== MDP1 Magnesium dependent phosphatase 1 in Sus scrofa ==

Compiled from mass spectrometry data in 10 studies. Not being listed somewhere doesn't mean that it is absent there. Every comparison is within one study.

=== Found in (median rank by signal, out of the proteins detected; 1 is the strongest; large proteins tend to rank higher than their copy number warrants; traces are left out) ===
* heart left ventricle — rank 1200 of 3500 (1 study)
* longissimus dorsi muscle — rank 1500 of 5100 (1 study)
* skeletal muscle — rank 1400 of 3000 (1 study)
* fermented sausage (Sus scrofa with Lactococcus lactis) — rank 1100 of 1900 (1 study)
* liver — rank 2100 of 5600 (1 study)
* heart — rank 1400 of 2400 (1 study)
* pancreas — rank 2300 of 6500 (2 studies, 2000 to 2600)
* pancreatic ductal organoids — rank 3200 of 8300 (1 study)
* lung — rank 3900 of 6100 (1 study)

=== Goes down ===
* Duchenne muscular dystrophy model (DMD exon 52 deletion) vs wild type [skeletal muscle (tibialis cranialis) of 3.5-month-old pigs]: 2.7-fold (n=3)